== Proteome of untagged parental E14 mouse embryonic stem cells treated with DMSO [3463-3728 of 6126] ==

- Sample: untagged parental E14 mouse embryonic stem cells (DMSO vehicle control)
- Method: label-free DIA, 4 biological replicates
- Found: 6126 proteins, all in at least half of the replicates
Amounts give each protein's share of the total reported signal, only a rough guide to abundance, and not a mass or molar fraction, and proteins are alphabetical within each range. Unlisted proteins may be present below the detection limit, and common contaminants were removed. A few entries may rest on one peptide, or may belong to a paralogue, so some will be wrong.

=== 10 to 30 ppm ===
Symbol	Name
Abcf3	ATP-binding cassette sub-family F member 3
Abhd10	Palmitoyl-protein thioesterase ABHD10, mitochondrial
Abhd11	sn-1-specific diacylglycerol lipase ABHD11
Abi2	Abl interactor 2
Abl2	Tyrosine-protein kinase ABL2
Abraxas2	BRISC complex subunit Abraxas 2
Acadl	Long-chain specific acyl-CoA dehydrogenase, mitochondrial
Acss1	Acetyl-coenzyme A synthetase 2-like, mitochondrial
Actr5	Actin-related protein 5
Adat2	tRNA-specific adenosine deaminase 2
Ago1	Protein argonaute-1
Agrn	Agrin
Ahcyl2/Ahcyl1	Putative adenosylhomocysteinase 3
Akt1s1	Proline-rich AKT1 substrate 1
Amacr	Alpha-methylacyl-CoA racemase
Ankrd11	Ankyrin repeat domain-containing protein 11
Araf/Raf1	Serine/threonine-protein kinase A-Raf
Arf6	ADP-ribosylation factor 6
Arhgap12	Rho GTPase-activating protein 12
Arhgap5	Rho GTPase-activating protein 5
Ark2n	Protein ARK2N
Arl14ep	ARL14 effector protein
Atg2a	Autophagy-related protein 2 homolog A
Atg5	Autophagy protein 5
Baz2b	Bromodomain adjacent to zinc finger domain protein 2B
Bcl7b	B-cell CLL/lymphoma 7 protein family member B
Bltp2	Bridge-like lipid transfer protein family member 2
Brd1	Bromodomain-containing protein 1
Brd7	Bromodomain-containing protein 7
Brd9	Bromodomain-containing protein 9
Ca13	Carbonic anhydrase 13
Ca2	Carbonic anhydrase 2
Cand2	Cullin-associated NEDD8-dissociated protein 2
Capn5	Calpain-5
Carmil1	F-actin-uncapping protein LRRC16A
Casp8ap2	CASP8-associated protein 2
Cbr4	3-oxoacyl-[acyl-carrier-protein] reductase
Ccdc137	Coiled-coil domain-containing protein 137
Ccdc61	Centrosomal protein CCDC61
Ccnt1	Cyclin-T1
Cct6b	T-complex protein 1 subunit zeta-2
Cdc34	Ubiquitin-conjugating enzyme E2 R1
Cdc6	Cell division control protein 6 homolog
Cdk5rap2	CDK5 regulatory subunit-associated protein 2
Cenpu	Centromere protein U
Cfap20	Cilia- and flagella-associated protein 20
Chaf1a	Chromatin assembly factor 1 subunit A
Chd1l	Chromodomain-helicase-DNA-binding protein 1-like
Cisd2	CDGSH iron-sulfur domain-containing protein 2
Cnot10	CCR4-NOT transcription complex subunit 10
Cnot8	CCR4-NOT transcription complex subunit 8
Cog2	Conserved oligomeric Golgi complex subunit 2
Cog5	Conserved oligomeric Golgi complex subunit 5
Cox7c	Cytochrome c oxidase subunit 7C, mitochondrial
Cpox	Oxygen-dependent coproporphyrinogen-III oxidase, mitochondrial
Csk	Tyrosine-protein kinase CSK
Ctsc	Dipeptidyl peptidase 1
Cyb5r1	NADH-cytochrome b5 reductase 1
Dab2ip	Disabled homolog 2-interacting protein
Daxx	Death domain-associated protein 6
Dctd	Deoxycytidylate deaminase
Def6	Differentially expressed in FDCP 6
Dffa	DNA fragmentation factor subunit alpha
Dna2	DNA replication ATP-dependent helicase/nuclease DNA2
Dnaaf2	Protein kintoun
Dnajc10	DnaJ homolog subfamily C member 10
Dnajc15	DnaJ homolog subfamily C member 15
Dnmt3a/Dnmt3b	DNA (cytosine-5)-methyltransferase 3A
Dnttip1	Deoxynucleotidyltransferase terminal-interacting protein 1
Dph1	2-(3-amino-3-carboxypropyl)histidine synthase subunit 1
Dpm1	Dolichol-phosphate mannosyltransferase subunit 1
Dtd1	D-aminoacyl-tRNA deacylase 1
Ecd	Protein ecdysoneless homolog
Eif2b1	Translation initiation factor eIF2B subunit alpha
Eif4g3	Eukaryotic translation initiation factor 4 gamma 3
Eml2	Echinoderm microtubule-associated protein-like 2
Ensa	Alpha-endosulfine
Epha4	Ephrin type-A receptor 4
Eppk1	Epiplakin
Erf	ETS domain-containing transcription factor ERF
Exd2	Exonuclease 3'-5' domain-containing protein 2
Exoc6b	Exocyst complex component 6B
Far1	Fatty acyl-CoA reductase 1
Fbxo42	F-box only protein 42
Fdft1	Squalene synthase
Fdx1	Adrenodoxin, mitochondrial
Fgd1	FYVE, RhoGEF and PH domain-containing protein 1
Flot1	Flotillin-1
Fnbp1	Formin-binding protein 1
Foxp4	Forkhead box protein P4
Fpgs	Folylpolyglutamate synthase, mitochondrial
Galk2	N-acetylgalactosamine kinase
Gde1	Glycerophosphodiester phosphodiesterase 1
Git2	ARF GTPase-activating protein GIT2
Gls	Glutaminase kidney isoform, mitochondrial
Gng2	Guanine nucleotide-binding protein G(I)/G(S)/G(O) subunit gamma-2
Golga5	Golgin subfamily A member 5
Gpalpp1	GPALPP motifs-containing protein 1
Gpkow	G-patch domain and KOW motifs-containing protein
Grcc10	Protein C10
Grk2	Beta-adrenergic receptor kinase 1
Grn	Progranulin
Gtf3c2	General transcription factor 3C polypeptide 2
Gtsf1l	Gametocyte-specific factor 1-like
Hax1	HCLS1-associated protein X-1
Hck	Tyrosine-protein kinase HCK
Hmbox1	Homeobox-containing protein 1
Ice1	Little elongation complex subunit 1
Igsf8	Immunoglobulin superfamily member 8
Ino80b	INO80 complex subunit B
Inpp5b	Type II inositol 1,4,5-trisphosphate 5-phosphatase
Ints3	Integrator complex subunit 3
Itch	E3 ubiquitin-protein ligase Itchy
Itpr3	Inositol 1,4,5-trisphosphate-gated calcium channel ITPR3
Itsn1	Intersectin-1
Jmjd6	Bifunctional arginine demethylase and lysyl-hydroxylase JMJD6
Kat14	Cysteine-rich protein 2-binding protein
Kdm4a	Lysine-specific demethylase 4A
Kdsr	3-ketodihydrosphingosine reductase
Kin	DNA/RNA-binding protein KIN17
Lamtor2	Ragulator complex protein LAMTOR2
Ldb1	LIM domain-binding protein 1
Lhpp	Phospholysine phosphohistidine inorganic pyrophosphate phosphatase
Map4k5	Mitogen-activated protein kinase kinase kinase kinase 5
Mapk14	Mitogen-activated protein kinase 14
Marcks	Myristoylated alanine-rich C-kinase substrate
Mccc2	Methylcrotonoyl-CoA carboxylase beta chain, mitochondrial
Mdk	Midkine
Med1	Mediator of RNA polymerase II transcription subunit 1
Med18	Mediator of RNA polymerase II transcription subunit 18
Med7	Mediator of RNA polymerase II transcription subunit 7
Mier1	Mesoderm induction early response protein 1
Mis18bp1	Mis18-binding protein 1
Mkln1	Muskelin
Mkrn2	E3 ubiquitin-protein ligase makorin-2
Mms19	MMS19 nucleotide excision repair protein homolog
Morc2a	ATPase MORC2A
Mrm3	rRNA methyltransferase 3, mitochondrial
Mrpl35	Large ribosomal subunit protein bL35m
Mrpl54	Large ribosomal subunit protein mL54
Mrps2	Small ribosomal subunit protein uS2m
Mtg1	Mitochondrial ribosome-associated GTPase 1
Mtm1	Myotubularin
Mtor	Serine/threonine-protein kinase mTOR
Mtr	Methionine synthase
Mus81	Structure-specific endonuclease subunit MUS81
Myo9b	Unconventional myosin-IXb
N4bp3	NEDD4-binding protein 3
Nagk	N-acetyl-D-glucosamine kinase
Ndufa13	NADH dehydrogenase [ubiquinone] 1 alpha subcomplex subunit 13
Ndufb7	NADH dehydrogenase [ubiquinone] 1 beta subcomplex subunit 7
Nfs1	Cysteine desulfurase
Nfx1	Transcriptional repressor NF-X1
Ngfr	Tumor necrosis factor receptor superfamily member 16
Niban1	Protein Niban 1
Nid1	Nidogen-1
Nme4	Nucleoside diphosphate kinase, mitochondrial
Noa1	Nitric oxide-associated protein 1
Nol11	Nucleolar protein 11
Npl	N-acetylneuraminate lyase
Nsd3	Histone-lysine N-methyltransferase NSD3
ObI1	Zinc finger protein OBI1
Osbp	Oxysterol-binding protein 1
Osbpl11	Oxysterol-binding protein-related protein 11
Osbpl1a	Oxysterol-binding protein-related protein 1
Papss1	Bifunctional 3'-phosphoadenosine 5'-phosphosulfate synthase 1
PcgF3	Polycomb group RING finger protein 3
Pdia5	Protein disulfide-isomerase A5
Pdk3	[Pyruvate dehydrogenase (acetyl-transferring)] kinase isozyme 3, mitochondrial
Pex11b	Peroxisomal membrane protein 11B
Pex19	Peroxisomal biogenesis factor 19
Pi4kb	Phosphatidylinositol 4-kinase beta
Pias3/Pias2	E3 SUMO-protein ligase PIAS3
Pkp4	Plakophilin-4
Plod3	Multifunctional procollagen lysine hydroxylase and glycosyltransferase LH3
Poglut2	Protein O-glucosyltransferase 2
Polr3f	DNA-directed RNA polymerase III subunit RPC6
Polr3k	DNA-directed RNA polymerase III subunit RPC10
Ppip5k2	Inositol hexakisphosphate and diphosphoinositol-pentakisphosphate kinase 2
Ppp1r11	E3 ubiquitin-protein ligase PPP1R11
Ppp1r13l	RelA-associated inhibitor
Proser1	Proline and serine-rich protein 1
Pstk	L-seryl-tRNA(Sec) kinase
Ptk2	Focal adhesion kinase 1
Q80X32	UPF0461 protein C5orf24 homolog
Q91V76	Ester hydrolase C11orf54 homolog
Rab4b	Ras-related protein Rab-4B
Raf1	RAF proto-oncogene serine/threonine-protein kinase
Rbm45	RNA-binding protein 45
Rbpj	Recombining binding protein suppressor of hairless
Rell1	RELT-like protein 1
Reps1	RalBP1-associated Eps domain-containing protein 1
Rere	Arginine-glutamic acid dipeptide repeats protein
Resf1	Retroelement silencing factor 1
Rngtt	mRNA-capping enzyme
Rras2	Ras-related protein R-Ras2
Rsbn1	Lysine-specific demethylase 9
Sccpdh	Saccharopine dehydrogenase-like oxidoreductase
Sdcbp	Syntenin-1
Sdf2	Stromal cell-derived factor 2
Sdhaf2	Succinate dehydrogenase assembly factor 2, mitochondrial
Sec61a1	Protein transport protein Sec61 subunit alpha isoform 1
Setd2	Histone-lysine N-methyltransferase SETD2
Setd3	Actin-histidine N-methyltransferase
Setx	Probable helicase senataxin
Sgo1	Shugoshin 1
Sh2b1	SH2B adapter protein 1
Sh3bp5l	SH3 domain-binding protein 5-like
Sik3	Serine/threonine-protein kinase SIK3
Skic8	Superkiller complex protein 8
Slc1a7	Excitatory amino acid transporter 5
Slc30a1	Proton-coupled zinc antiporter SLC30A1
Slc35e3	Solute carrier family 35 member E3
Slc35f2	Solute carrier family 35 member F2
Slc7a1	High affinity cationic amino acid transporter 1
Slc7a3	Cationic amino acid transporter 3
Slu7	Pre-mRNA-splicing factor SLU7
Smg6	Telomerase-binding protein EST1A
Smg8	Nonsense-mediated mRNA decay factor SMG8
Smpd4	Sphingomyelin phosphodiesterase 4
Sp2	Transcription factor Sp2
Spice1	Spindle and centriole-associated protein 1
Spns1	Protein spinster homolog 1
Srp19	Signal recognition particle 19 kDa protein
Stam	Signal transducing adapter molecule 1
Steep1	STING ER exit protein
Stk38	Serine/threonine-protein kinase 38
Strn	Striatin
Stx5	Syntaxin-5
Stx8	Syntaxin-8
Supt7l	STAGA complex 65 subunit gamma
Surf2	Surfeit locus protein 2
Syk	Tyrosine-protein kinase SYK
Taf6	Transcription initiation factor TFIID subunit 6
Terf2ip	Telomeric repeat-binding factor 2-interacting protein 1
Tfap2c	Transcription factor AP-2 gamma
Thoc3	THO complex subunit 3
Tiprl	TIP41-like protein
Tmem120a	Transmembrane protein 120A
Tmem230	Transmembrane protein 230
Tmem41b	Transmembrane protein 41B
Tmf1	TATA element modulatory factor
Tmx1	Thioredoxin-related transmembrane protein 1
Tollip	Toll-interacting protein
Tor1aip1	Torsin-1A-interacting protein 1
Trmt1l	tRNA (guanine(27)-N(2))-dimethyltransferase
Tsnax	Translin-associated protein X
Ttll12	Tubulin--tyrosine ligase-like protein 12
Ubald2	UBA-like domain-containing protein 2
Ubxn6	UBX domain-containing protein 6
Ugp2	UTP--glucose-1-phosphate uridylyltransferase
Uhrf2/Uhrf1	E3 ubiquitin-protein ligase UHRF2
Uqcr10	Cytochrome b-c1 complex subunit 9
Usp47	Ubiquitin carboxyl-terminal hydrolase 47
Vwa5a	von Willebrand factor A domain-containing protein 5A
Wdr55	WD repeat-containing protein 55
Wdr62	WD repeat-containing protein 62
Wwox	WW domain-containing oxidoreductase
Xab2	Pre-mRNA-splicing factor SYF1
Xaf1	XIAP-associated factor 1
Zfp292	Zinc finger protein 292
Zmym3	Zinc finger MYM-type protein 3
Znf106	Zinc finger protein 106
Znf385a	Zinc finger protein 385A
Znf516	Zinc finger protein 516
Znhit2	Zinc finger HIT domain-containing protein 2